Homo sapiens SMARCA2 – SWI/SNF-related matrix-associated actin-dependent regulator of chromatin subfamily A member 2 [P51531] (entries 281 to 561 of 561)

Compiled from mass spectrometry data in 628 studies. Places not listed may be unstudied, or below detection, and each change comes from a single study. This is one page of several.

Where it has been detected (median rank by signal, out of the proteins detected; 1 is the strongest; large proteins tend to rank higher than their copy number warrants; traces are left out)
RPTEC/TERT1 cells	#2600 of 4000 (1 study)
SW1463 cells	#3800 of 8600 (1 study)
HMC3 cells	#3700 of 8200 (1 study)
colon	#2800 of 4500 (4 studies, 1900 to 4200)
A375 cells	#3200 of 6100 (11 studies, middle half 2700 to 3300)
pancreatic stroma	#3000 of 5300 (1 study)
fibroblasts (Homo sapiens with Murine respirovirus)	#3500 of 7300 (1 study)
monocyte-derived mature dendritic cells	#2600 of 3800 (1 study)
pericytes (Homo sapiens with Human immunodeficiency virus 1 with Severe acute respiratory syndrome coronavirus 2)	#3300 of 6500 (1 study)
HepG2 cells	#3600 of 7400 (14 studies, middle half 3400 to 4400)
ovarian carcinoma	#2700 of 4400 (1 study)
MCF-7 cells	#3500 of 7100 (14 studies, middle half 1900 to 4100)
MKL-1 cells (Homo sapiens with Merkel cell polyomavirus)	#2600 of 3900 (1 study)
DLD-1 cells	#3400 of 6600 (5 studies, 1800 to 4700)
HaCaT cells	#3800 of 8400 (3 studies, 3400 to 4500)
lentoid bodies	#3900 of 8700 (1 study)
HFFF-TERT fibroblasts (Homo sapiens with human cytomegalovirus)	#3200 of 5800 (1 study)
HFF-1 cells	#3600 of 7200 (2 studies, 2800 to 4400)
metastatic pancreatic ductal adenocarcinoma tumor	#3600 of 7000 (1 study)
VL-17A cells	#3300 of 6100 (1 study)
GAMG cells	#3600 of 7000 (2 studies)
WM239A cells	#3600 of 7200 (1 study)
renal proximal tubular epithelial cells	#3700 of 7500 (1 study)
SNU-423 cells	#3500 of 6600 (1 study)
liver spheroids	#3300 of 5900 (1 study)
MDA-MB-231-LM2 cells	#3200 of 5600 (1 study)
HEK293 cells	#3600 of 7100 (22 studies, middle half 3200 to 4300)
renal proximal tubular epithelial cells (Homo sapiens with BK polyomavirus)	#3800 of 7500 (1 study)
Caco-2 cells (Homo sapiens with Severe acute respiratory syndrome coronavirus 2)	#3700 of 7400 (1 study)
urinary bladder	#3000 of 4600 (1 study)
HFFF-TERT fibroblasts	#3600 of 6900 (2 studies, 3400 to 3900)
gingival fibroblasts (Homo sapiens with Human alphaherpesvirus 1)	#3200 of 5200 (1 study)
HaCaT cells (Homo sapiens with Human alphaherpesvirus 1)	#3400 of 5800 (1 study)
Ishikawa cells	#3600 of 6800 (1 study)
OECM-1 cells	#3600 of 6700 (1 study)
SW480 cells	#3800 of 7400 (6 studies, 3300 to 5800)
HFFF-TERT fibroblasts (Homo sapiens with Vaccinia virus)	#3700 of 6900 (2 studies, 3400 to 4000)
heart	#2900 of 4400 (1 study)
U-87 MG cells	#3800 of 7400 (3 studies, 640 to 4400)
granulosa cells	#3400 of 5700 (1 study)
BT-474 cells	#3300 of 5600 (3 studies, 3200 to 5300)
cerebral cortex	#3400 of 5600 (3 studies, 3200 to 3500)
KYSE-270 cells	#4100 of 8300 (1 study)
Flp-In 293 cells	#3900 of 7700 (1 study)
U2OS cells	#3700 of 6700 (11 studies, middle half 2600 to 4000)
SU.86.86 cells	#4000 of 7900 (1 study)
lung adenocarcinoma cells	#3800 of 7100 (2 studies, 2500 to 5100)
A549 cells (Homo sapiens with Simian adenovirus Y25 with Severe acute respiratory syndrome coronavirus 2)	#3600 of 6400 (1 study)
urothelial cells	#4000 of 7500 (1 study)
temporal cortex	#3300 of 5300 (1 study)
OVCAR-3 cells	#4300 of 8700 (2 studies, 4200 to 4300)
HCT-15 cells	#3500 of 5900 (2 studies, 3400 to 3600)
HEK293T cells (Homo sapiens with Severe acute respiratory syndrome coronavirus 2)	#3400 of 5200 (1 study)
colon cancer cells	#3600 of 6100 (1 study)
urothelial cells (Homo sapiens with BK polyomavirus)	#4000 of 7500 (1 study)
HEK293T cells	#3700 of 6300 (15 studies, middle half 2600 to 4500)
LS1034 cells	#4100 of 7900 (1 study)
bladder cancer cell lines	#3300 of 4900 (1 study)
myocardium	#3600 of 6000 (1 study)
SK-BR-3 cells	#3500 of 5600 (1 study)
Panc 10.05 cells	#3500 of 5500 (1 study)
stem cell-derived islets	#3200 of 4700 (1 study)
BLM cells	#4200 of 7700 (1 study)
A673 cells	#3800 of 6300 (1 study)
Jurkat cells	#4100 of 7500 (7 studies, 3000 to 5000)
HUVEC	#4500 of 8900 (2 studies, 4200 to 4800)
LM3 cells	#3500 of 5300 (1 study)
KM12L4a cells	#3600 of 5600 (1 study)
T47D cells	#3600 of 5600 (3 studies, 3300 to 4100)
H441 cells	#4300 of 7700 (2 studies, 3400 to 5200)
CA1 region of hippocampus	#3600 of 5300 (1 study)
Ewing sarcoma cells	#4200 of 7300 (1 study)
liver metastasis	#4100 of 7000 (1 study)
Caco-2 cells	#4100 of 7100 (2 studies, 3600 to 4700)
SH-SY5Y cells	#4500 of 8400 (9 studies, middle half 3600 to 4900)
SW620 cells	#4100 of 6800 (3 studies, 3400 to 4500)
foreskin fibroblasts	#4200 of 7200 (1 study)
gastric cancer cell lines	#4300 of 7500 (1 study)
MD55A3 cells	#4300 of 7700 (1 study)
MCF10A cells	#4200 of 7200 (5 studies, 3000 to 5000)
Calu-3 cells	#4300 of 7400 (2 studies, 3400 to 5200)
T-ALL cells	#4300 of 7500 (1 study)
hippocampus	#3600 of 5300 (1 study)
Huh7 cells	#4500 of 7800 (4 studies, 3700 to 6700)
cancer-associated fibroblasts	#4200 of 6700 (2 studies, 3600 to 4700)
SNU-C5 cells (Homo sapiens with Escherichia coli)	#4900 of 9100 (1 study)
cultured adipocytes	#4000 of 6000 (1 study)
GP2d cells	#4200 of 6700 (1 study)
Ramos cells	#4200 of 6600 (3 studies, 2700 to 4200)
brain endothelial cells	#4700 of 8500 (1 study)
embryoid bodies	#5000 of 9500 (1 study)
cardiac organoids	#4200 of 6600 (1 study)
HCT116 cells	#4700 of 8400 (4 studies, 3800 to 5400)
LPS141 cells	#4700 of 8200 (1 study)
SNU-C5 cells	#4700 of 8000 (1 study)
iPSC-derived cardiomyocytes	#4800 of 8500 (2 studies, 3000 to 6600)
aortic endothelial cells	#4800 of 8600 (1 study)
OVCAR-8 cells	#4300 of 6600 (1 study)
TT cells	#4700 of 8100 (1 study)
microglia	#4500 of 7200 (1 study)
lung endothelial cells	#4900 of 8500 (1 study)
liver endothelial cells	#4900 of 8400 (1 study)
Hep3B2.1-7 cells	#4300 of 6600 (1 study)
cancer cell lines	#4300 of 6600 (1 study)
kidney endothelial cells	#5000 of 8500 (1 study)
SW1990 cells	#4600 of 7000 (1 study)
SK-MEL-147 cells	#4900 of 8000 (1 study)
cholangiocytes	#4800 of 7500 (1 study)
AsPC-1 cells	#4500 of 6700 (1 study)
RCC4 cells	#4400 of 6300 (1 study)
PC-3 cells	#5100 of 8300 (2 studies, 4900 to 5200)
endothelial colony forming cells	#5200 of 8300 (1 study)
HAP1 cells	#5100 of 7900 (4 studies, 4200 to 5600)
cardiac endothelial cells	#5300 of 8400 (1 study)
PSN1 cells	#5600 of 8900 (1 study)
embryonic stem cells	#5000 of 7200 (3 studies, 4800 to 6200)
PANC-1 cells	#5600 of 8400 (1 study)

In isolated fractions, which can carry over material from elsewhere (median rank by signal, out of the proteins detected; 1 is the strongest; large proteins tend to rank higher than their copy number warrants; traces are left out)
foreskin fibroblasts, nucleus	#230 of 4500 (1 study)
HEK293 cells, chromatin	#640 of 4500 (1 study)
RPE1 cells, chromatin	#780 of 4600 (1 study)
ARH-77 cells, cell surface	#580 of 2500 (1 study)
KBM-7 cells, chromatin	#680 of 3200 (1 study)
foreskin fibroblasts, cytoplasm	#950 of 5900 (1 study)
Huh7 cells, nucleus	#830 of 4200 (1 study)
MM.1S cells, cell surface	#780 of 2900 (1 study)
RPMI 8226 cells, cell surface	#880 of 3400 (1 study)
AMO-1 cells, cell surface	#900 of 3400 (1 study)
H1299 cells, nuclear inclusions	#900 of 3300 (1 study)
metastatic melanoma tissue, extracellular vesicles	#1500 of 6000 (1 study)
cerebral cortex, microvessels	#1600 of 6100 (1 study)
naive pluripotent stem cells, chromatin	#1500 of 5600 (1 study)
glioblastoma cells, mitochondria-associated membranes	#2200 of 7500 (1 study)

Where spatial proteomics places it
nucleus	NCI-H1568 cells, NCI-H1975 cells, NCI-H2009 cells, NCI-H727 cells, U2OS cells, HEK293 cells, SGBS adipocytes, SGBS preadipocytes
chromatin	U2OS cells, THP-1 cells, A549 cells

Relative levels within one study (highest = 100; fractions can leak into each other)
thyroid cancer cells 100, haematopoietic and lymphoid cancer cell lines 89, central nervous system cancer cell lines 59, urinary tract cancer cells 57, down to autonomic ganglia cancer cell lines 15
HCC70 cells 100, HCC1954 cells 84, HCC1569 cells 81, LCC2 cells 54, down to SK-BR-3 cells 40
HT-29 cells 100, RKO cells 82, induced pluripotent stem cells 27
embryoid bodies 100, foreskin fibroblasts 48, embryonic stem cells 28
BEL-1 cells cell surface 100, EBV B lymphoblastoid cells cell surface 96, SEM cells cell surface 78, KOPN-8 cells cell surface 57, down to REH cells cell surface 25
UT-7 cells 100, MM1 cells 74, ME-1 cells 69, RS4;11 cells 68, down to U-937 cells 24
RPMI-7951 cells 100, A375 cells 95, G-361 cells 38, SK-MEL-3 cells 32, down to SK-MEL-1 cells 24
COG-LL-394h cells 100, TMD5 cells 89, TALL-104 cells 81, COG-LL-356h cells 78, down to KARPAS-45 cells 22
U2OS cells 100, RPE1 cells 94, HEK293T cells 37, HCT116 cells 34
SNU-182 cells 100, HepG2 cells 93, SNU-387 cells 90, PH5CH hepatocytes 79, down to PLC/PRF/5 cells 26
SK-MEL-2 cells 100, K562 cells 76, BLM cells 70, MCF7 cells 70, down to NCI-H1975 cells 20
SNU-182 cells 100, HepG2 cells 93, SNU-387 cells 91, PH5CH cells 78, down to PLC/PRF/5 cells 26

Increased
chromatin fraction of human BLaER1 cells | 24 h after induction vs uninduced, both DMSO vehicle | 1.8× (n=3)
human C3A hepatocellular carcinoma cells | 3D culture vs 2D culture | 1.7× (n=3)
10-week cortical organoids differentiated from human induced pluripotent stem cells vs human induced pluripotent stem cells (UCLiOO017-A-1 line) | cortical organoids (IDMA medium) vs undifferentiated iPSCs | 59× (n=3)
10-week cortical organoids differentiated from human induced pluripotent stem cells vs human induced pluripotent stem cells (UCLiOO017-A-1 line) | cortical organoids (BrainPhys medium) vs undifferentiated iPSCs | 14× (n=3)
embryoid bodies differentiated from human HS980 embryonic stem cells vs human HS980 embryonic stem cells | embryoid body differentiation vs undifferentiated stem cells | 3.5× (n=3)
human HEK293T cells | chronic heat stress 39 °C for 1 day vs 37 °C, wild type | 2.4× (n=3)
human HEK293T cells | chronic heat stress 39 °C for 4 days vs 37 °C, wild type | 2× (n=3)
human HEK293T cells | chronic heat stress 39 °C for 1 day vs 37 °C, Hsp90α knockout | 1.8× (n=3)
human HEK293T cells | chronic heat stress 39 °C for 4 days vs 37 °C, Hsp90α knockout | 1.9× (n=3)
human HEK293T cells | chronic heat stress 39 °C for 4 days vs 37 °C, Hsp90β knockout | 1.5× (n=3)
human HEK293T cells | FOXRED1 knockout vs wild type | 2.2× (n=3)
human HFF-1 foreskin fibroblasts | HCMV infection (72 h) vs mock, in ZAP knockout cells | 1.5× (n=4)
human HT-1080 cells | PSTK knockout vs wild type | 1.5× (n=5)
human HT29 colorectal cancer cells | PHD2 and GSTP1 double knockout vs control | 1.7× (n=3)
human HT-29 colorectal adenocarcinoma cells | 50 µM mitragynine (24 h) vs DMSO vehicle | 1.6× (n=5)
human hiPSC-derived Ngn2-induced neurons vs human hiPSCs | Ngn2-induced neurons (18 days) vs hiPSCs | 23× (n=2)
human iPSC-derived NGN2-induced glutamatergic neurons | differentiation time point 10 vs time point 1 | 5.6× (n=2)
H9 human embryonic stem cells differentiating into induced neurons by NGN2 induction | day 1 vs day 0 of neuronal differentiation | 1.5× (n=2)
H9 human embryonic stem cells differentiating into induced neurons by NGN2 induction | day 2 vs day 0 of neuronal differentiation | 1.5× (n=2)
H9 human embryonic stem cells differentiating into induced neurons by NGN2 induction | day 4 vs day 0 of neuronal differentiation | 1.9× (n=2)
H9 human embryonic stem cells differentiating into induced neurons by NGN2 induction | day 6 vs day 0 of neuronal differentiation | 2× (n=2); this study has 3 more such comparisons
human induced pluripotent stem cells differentiated into keratinocytes in culture | day 17 of differentiation vs day 0 | 4.9× (n=5)
human KOLF2.1J iPSCs differentiated into neurons in culture | day 3 of neuronal differentiation vs undifferentiated iPSCs | 5.4× (n=5)
human KOLF2.1J iPSCs differentiated into neurons in culture | day 7 of neuronal differentiation vs undifferentiated iPSCs | 2.7× (n=5)
human Ff-I01 iPSCs differentiated into hepatocyte-like cells in 2D culture | day 17 of differentiation vs day 0 iPSCs | 2.4× (n=2)
human Ff-I01 iPSCs differentiated into hepatocyte-like cells in 2D culture | day 21 of differentiation vs day 0 iPSCs | 2.5× (n=3)
human JMSU1 bladder cancer cells | erdafitinib-resistant vs parental | quantified only in resistant (n=3)
human K029A melanoma cells | chronic BRAF-inhibitor resistant vs parental, both DMSO-treated | 1.4× (n=3)
human MCF7 breast cancer cells | long-term estrogen-deprived (LTED) vs parental, both serum-starved and unstimulated | 1.8× (n=3)
human MCF7 breast cancer cells | long-term estrogen-deprived (LTED) cells in their own estrogen-free medium vs parental cells in normal medium | 1.8× (n=3)
human MCF7 breast cancer cells | long-term estrogen deprivation vs parental regular medium | 2.4× (n=3)
human MDA-MB-231 triple-negative breast cancer cells | radioresistant vs parental (radiosensitive) | 6.8× (n=3)
hSYN1::dTomato-positive cells FACS-sorted from telencephalic organoids grown from human H9 dual reporter stem cells | day 120 vs day 40 in hSYN1::dTomato+ neurons | 1.3× (n=3)
human RD embryonal rhabdomyosarcoma cells | STAU1 knockdown vs control | 2.1× (n=3)
human SH-SY5Y neuroblastoma cells | heterozygous USP7 knockout vs wild type, undifferentiated | 1.6× (n=3)
human SH-SY5Y neuroblastoma cells | FT671 vs DMSO, undifferentiated | 1.6× (n=3)
human SH-SY5Y neuroblastoma cells | retinoic acid in 10% FBS for 6 days vs undifferentiated | 1.9× (n=3)
formalin-fixed paraffin-embedded soft tissue sarcoma tumours from patients | synovial sarcoma vs undifferentiated pleomorphic sarcoma | 1.6× (n=8)
human SUM159 breast cancer cells | MZ1-resistant vs parental | 1.7× (n=4)
human SW620 colorectal adenocarcinoma cells vs human SW480 colorectal adenocarcinoma cells | SW620 vs SW480 cells | 1.4× (n=3)

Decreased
human 22Rv1 prostate cancer cells | PeS-9 (4 µM, 48 h) vs DMSO vehicle | 1.7× (n=3)
primary B cells isolated from human peripheral blood and cultured | EBV infection (2 days) vs uninfected | 1.6× (n=3)
primary B cells isolated from human peripheral blood and cultured | EBV infection (4 days) vs uninfected | 2× (n=3)
primary B cells isolated from human peripheral blood and cultured | EBV infection (7 days) vs uninfected | 1.9× (n=3)
primary B cells isolated from human peripheral blood and cultured | EBV infection (14 days) vs uninfected | 1.9× (n=3)
primary B cells isolated from human peripheral blood and cultured | EBV infection (28 days) vs uninfected | 1.7× (n=3)
human Calu-3 cells | SARS-CoV-2 infection (24 h) vs mock | 1.3× (n=3)
embryoid bodies differentiated from human hi12 iPSCs vs human hi12 induced pluripotent stem cells | embryoid bodies vs iPSCs | 1.6× (n=3)
laser-microdissected epithelial cells from human fallopian tube lesions and high-grade serous carcinoma | invasive carcinoma vs FOXJ1-negative epithelium | 2.3× (n=6)
human HEK293T cells | NDUFA8 knockout vs wild type | 3.3× (n=3)
human HEK293T cells | MLN4924 vs DMSO in complete medium | 1.7× (n=4)
human HEK293T cells | MG132 vs DMSO in cysteine-free medium | 1.6× (n=4)
CD34-positive hematopoietic stem cells from mobilized peripheral blood of healthy donors, expanded in vitro | 14 days on 3D PDMS scaffolds vs day 0 | 1.5× (n=4)
proliferative early-passage human IMR90 lung fibroblasts | Inflachromene (5 days) vs untreated | 1.7× (n=3)
human induced pluripotent stem cells 201B7 vs human dermal fibroblasts HDF1388 in culture | iPSC 201B7 vs parental dermal fibroblasts | 6.7× (n=3)
human NGN3-inducible iPSC-derived neurons (NGN3m line) differentiated in culture | day 5 vs day 3 of doxycycline-induced NGN3 differentiation | quantified only in Day 3 (n=3)
NP-40-soluble proteins of human K562 cells | heat shock (0 h recovery) vs mock shock | 1.8× (n=3)
NP-40-soluble proteins of human K562 cells | heat shock (1 h recovery) vs mock shock | 1.6× (n=3)
NP-40-soluble proteins of human K562 cells | heat shock (2 h recovery) vs mock shock | 1.6× (n=3)
monocyte-derived myeloid cells from healthy human blood donors vs monocytes from healthy human blood donors | M1 macrophages vs monocytes | 2.5× (n=3)
monocyte-derived myeloid cells from healthy human blood donors vs monocytes from healthy human blood donors | M2 macrophages vs monocytes | 2.5× (n=3)
human MCF7 breast cancer cells | STARD7 shRNA knockdown vs control shRNA | 1.8× (n=3)
WHO grade I meningioma tumour tissue from patients | formalin-fixed paraffin-embedded vs fresh frozen preservation | 1.5× (n=8)
human PC3 prostate cancer cells vs human RWPE-1 benign prostate epithelial cells | PC3 prostate cancer cells vs benign RWPE-1 cells, both in MEM | 1.5× (n=3)
laser-microdissected cells from formalin-fixed prostate tissue of a patient with signet ring cell carcinoma | signet ring carcinoma cells vs non-cancerous epithelial cells | 1.7× (n=3)
human induced pluripotent stem cell-derived retinal pigment epithelium monolayers | 48 h after enzymatic dissociation vs undissociated monolayer | 1.4× (n=3)
human SH-SY5Y neuroblastoma cells | differentiation for 10 days vs undifferentiated, wild type | 1.5× (n=3)
human SK-N-BE2 neuroblastoma cells expressing Cas9 | MPP8 knockout vs non-targeting control | quantified only in NTC control (n=3)
human UM-Chor1 chordoma cells expressing Cas9 | TBXT-inhibiting DARPin D4 vs control DARPin E3_5, both with non-targeting sgRNA | 1.5× (n=3)
human WI-38 fibroblast cells | aging vs control | 2.2×

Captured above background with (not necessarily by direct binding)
streptavidin pull-downs of biotinylated proteins from human A549 cells expressing BRD9-TurboID vs streptavidin pull-downs of biotinylated proteins from human A549 cells expressing mCherry-TurboID | BRD9-TurboID vs mCherry-TurboID control | quantified only in BRD9 untreated (n=3)
co-immunoprecipitations from human A549-ACE2 cells | anti-SND1 pull-down vs IgG, uninfected cells | 2.3× (n=2)
co-immunoprecipitations from human A549-ACE2 cells | anti-SND1 pull-down vs IgG, SARS-CoV-2 infected cells | 2× (n=2)
BirA fusion streptavidin pull-downs from human CTV-1 cells | PU.1-BirA vs NLS-BirA | 3.5× (n=3)
engineered vascular tissues (fibrin-based 3D hydrogels) from primary human aortic smooth muscle cells, deglycosylated | guanidine-extracted ECM-enriched fraction vs tissue lysis buffer soluble fraction | 6.2× (n=7)
streptavidin pull-downs of BioID-labelled proteins from human Flp-In T-REx 293 cells | RPAP3 BioID vs EGFP BioID, with FBS | quantified only in RPAP3 FBS (n=3)
pull-downs from human HBL-1 DLBCL cells | anti-BCL7A pull-down vs IgG pull-down, cells with wild-type BCL7A | 1800× (n=2)
anti-ARID1A co-immunoprecipitations from human HBLAK urothelial cells | ARID1A antibody pull-down vs IgG control | quantified only in ARID1A IP (n=3)
APEX proximity-labelling streptavidin pull-downs from human HEK293 cells expressing mu-opioid receptor | EYA4-APEX vs cytosolic APEX | 8.5× (n=3)
streptavidin pull-downs of biotinylated proteins from human HEK293T cells | C-terminal BirA-PAX3-FOXO1 proximity labelling vs BirA alone | quantified only in C-BirA PAX3-FOXO1 (n=4)
anti-GFP chromatin pull-downs from human HEK293T cells with doxycycline-induced GFP-tagged protein | ZBTB7A-GFP pull-down vs GFP alone | quantified only in ZBTB7A-GFP (n=2)
streptavidin pull-downs of biotinylated proteins from human HEK293T cells expressing BioID-Myc constructs | BioID-Myc-EYA4 pull-down vs BioID-Myc alone | 3.5× (n=4)
anti-AAK1 immunoprecipitates from human hTERT RPE1 cells | anti-AAK1 IP from wild-type vs AAK1 knockout cells | 7.1× (n=4)
co-immunoprecipitations from nuclear fractions of human LNCaP-AR cells | anti-BAF155 pull-down vs rabbit IgG control | quantified only in BAF155 LNCaP-AR (n=2)
streptavidin BioID pull-downs from human LX-2 hepatic stellate cells | BirA-YAP pull-down vs BirA empty | quantified only in BirA-YAP (n=3)
streptavidin BioID pull-downs from human LX-2 hepatic stellate cells | BirA-TAZ pull-down vs BirA empty | quantified only in BirA-TAZ (n=3)
anti-FLAG pull-downs from human MCF10A cells | ARID1A bait pull-down vs no-bait control, both etoposide-treated | quantified only in ARID1A (n=3)
anti-FLAG pull-downs from human MCF10A cells | SMARCB1 bait pull-down vs no-bait control, both etoposide-treated | quantified only in SMARCB1 (n=3)
anti-FLAG pull-downs from human MCF7 cells | SMARCB1 bait pull-down vs no-bait control, both etoposide-treated | quantified only in SMARCB1 (n=3)
anti-Flag BAR pull-downs from human MCF7-Tet-Off cells with inducible ERα-Flag | ERα-Flag BAR without doxycycline vs with doxycycline (ERα-Flag silenced) | 3.3× (n=3)
neutravidin pull-downs of biotinylated proteins from human NB4 cells expressing BirA ligase | C/EBPα p42-BirA vs BirA alone | 3.6× (n=8)
neutravidin pull-downs of biotinylated proteins from human NB4 cells expressing BirA ligase | C/EBPα p30-BirA vs BirA alone | 2.8× (n=4)
co-immunoprecipitations from nuclear fractions of human NCI-H660 cells | anti-BAF155 pull-down vs rabbit IgG control | quantified only in BAF155 H660 (n=3)
anti-TBC1D4 immunoprecipitates from human skeletal muscle | anti-TBC1D4 pull-down (basal) vs control IgG | 3.4× (n=4)
anti-TBC1D4 immunoprecipitates from human skeletal muscle | anti-TBC1D4 pull-down (insulin-stimulated) vs control IgG | 3.7× (n=4)
anti-EdU/streptavidin pull-downs of repaired chromatin from hTert-immortalised human skin fibroblasts | UVC-irradiated EdU-labelled vs non-irradiated EdU-labelled | 3× (n=3)
anti-EdU/streptavidin pull-downs of repaired chromatin from hTert-immortalised human skin fibroblasts | UVC-irradiated EdU-labelled vs UVC-irradiated unlabelled | 3.8× (n=3)
anti-FOSL1 immunoprecipitates from in vitro differentiated human Th17 cells derived from umbilical cord blood naive CD4+ T cells | FOSL1 pull-down vs control IgG | quantified only in FOSL1 IP (n=3)
pull-downs from nuclear and chromatin lysates of human THP-1 cells | CDK11 pull-down vs rabbit IgG, DMSO-treated cells | quantified only in CDK11 DMSO (n=3)
pull-downs from nuclear and chromatin lysates of human THP-1 cells | CDK11 pull-down vs rabbit IgG, OTS964-treated cells | quantified only in CDK11 OTS964 (n=3)
GFP-Trap pull-downs from human U2OS cells with doxycycline-inducible GFP-FAM111 constructs | GFP-FAM111A wild type with doxycycline vs no doxycycline | quantified only in FAM111A WT (n=3)
streptavidin pull-downs from human U2OS Flp-In T-REx cells expressing TurboID fusions, induced with tetracycline for 24 h | TurboID-TAp53γ pull-down vs TurboID alone | 2.1× (n=3)
anti-ARID1A co-immunoprecipitations from human UROtsa urothelial cells | ARID1A antibody pull-down vs IgG control | 540× (n=3)
RIME chromatin pull-downs from human VCaP cells | SUMO2/3 pull-down vs IgG control pull-down, vehicle-treated | 24× (n=3)
RIME chromatin pull-downs from human VCaP cells | AR pull-down vs normal rabbit serum control pull-down, both with DHT for 2 h | quantified only in AR DMSO DHT (n=3)
streptavidin pull-downs from human embryonic stem cell-derived ventricular cardiomyocytes | ZNF436-TurboID pull-down vs GFP control pull-down, both with biotin | quantified only in ZNF436 bait (n=2)

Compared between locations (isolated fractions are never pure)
Homo sapiens | primary adipocytes vs stromal vascular fraction | 3× lower (n=7)
Homo sapiens | blood outgrowth endothelial cells vs umbilical vein endothelial cells, both untreated | 2.3× lower (n=3)
Homo sapiens CD4+ T cells | nucleus vs cytosol, resting cells | 4.2× higher (n=3)
microdissected layers of human developing neocortex | cortical plate vs ventricular zone | 4.3× higher (n=4, technical repeats)
Homo sapiens | foreskin fibroblasts vs H9 embryonic stem cells | 2× higher (n=3)
Homo sapiens | foreskin fibroblasts vs HS980 embryonic stem cells | 1.7× higher (n=3)
Homo sapiens foreskin fibroblasts | nuclear vs cytoplasmic fraction, mock-infected | 7× higher (n=3)
Homo sapiens | HLE cells vs PH5CH hepatocytes | 2.1× lower (n=3)
Homo sapiens | HT-29 cells vs iPSCs | 3.7× higher (n=3)
Homo sapiens | RKO cells vs iPSCs | 3× higher (n=3)
Homo sapiens cell surface | RS4;11 B-ALL cells vs EBV B lymphoblastoid cells | 3.6× lower (n=3)
Homo sapiens | subacromial bursa vs supraspinatus tendon | 1.5× higher (n=7)
Homo sapiens | whole adipose tissue vs stromal vascular fraction | 2.7× lower (n=7)

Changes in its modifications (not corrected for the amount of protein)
K431 acetylation (P51531): human HAP1 cells | HDAC3 knockout with catalytically inactive HDAC3 vs wild type | 1.7× lower (n=3)
K431 acetylation (P51531): human JJN3 multiple myeloma cells | KANSL2 knockout vs wild type | 1.8× higher (n=4)
K675 acetylation (P51531): human JJN3 multiple myeloma cells | KANSL2 knockout vs wild type | 1.3× higher (n=4)
S1377 phosphorylation (P51531): human OVCAR5 ovarian cancer cells | cisplatin for 24 h vs untreated, V5-CT45 cells | 2.1× lower (n=4)
S1377 phosphorylation (P51531): differentiated human SGBS adipocytes at day 12 vs human SGBS preadipocytes | differentiated adipocytes (solvent) vs preadipocytes | 20× lower (n=4)
S1572 phosphorylation (P51531): human Jurkat T cells | activation for 6 h vs unstimulated | 2.2× lower (n=3)
S1572 phosphorylation (P51531): human MM.1S multiple myeloma cells | z-VAD-FMK added to carfilzomib vs carfilzomib alone | 1.7× lower (n=3)
S1572 phosphorylation (P51531): human SW-480 colorectal adenocarcinoma cells | LB-100 (4 µM, 12 h) vs untreated | 1.7× lower (n=4)
S288 phosphorylation (P51531): human cardiac myocytes (HCM) in culture | 10% serum (10 min) vs untreated | 1.8× lower (n=4)
S329 phosphorylation (P51531): human RPE1 epithelial cells | DYRK1B-SFB overexpression (doxycycline, 36 h) vs DYRK1B control line | 2.5× higher (n=2)
S329 phosphorylation (P51531): human RPE-1 retinal pigment epithelial cells | DYRK1A(WT)-SFB overexpression vs parental | 2.6× higher (n=4)
S329 phosphorylation (P51531): human RPE-1 retinal pigment epithelial cells | kinase-dead DYRK1A(K188R)-SFB vs wild-type DYRK1A-SFB overexpression | 2.2× lower (n=4)
S588 phosphorylation (P51531): human A549 cells | HBSS starvation (1 h) vs fed DMEM | 1.9× higher (n=6)
S591 phosphorylation (P51531): human A549 cells | HBSS starvation (1 h) vs fed DMEM | 1.9× higher (n=6)
S591 phosphorylation (P51531): human PANC-1 pancreatic carcinoma cells | vvDD-IL2 vaccinia virus infection vs mock | 2.3× higher (n=4)
S698 phosphorylation (P51531): human ML-1 cells | 10% serum (10 min) vs untreated | 2× lower (n=4)